Siah1a, E3 ubiquitin-protein ligase SIAH1A, Mus musculus

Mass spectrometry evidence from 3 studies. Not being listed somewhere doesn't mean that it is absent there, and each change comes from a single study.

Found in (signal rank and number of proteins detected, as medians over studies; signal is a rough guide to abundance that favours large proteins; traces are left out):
cortical neurons [no. 5500 of 8600 (1 study)]
brain [no. 6700 of 9900 (1 study)]

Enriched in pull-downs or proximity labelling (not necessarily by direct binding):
EGFP-Fis1 pull-down vs EGFP-OMP25 pull-down [anti-GFP pull-downs from mouse fibroblasts expressing EGFP-tagged bait]: 4.8x (n=3)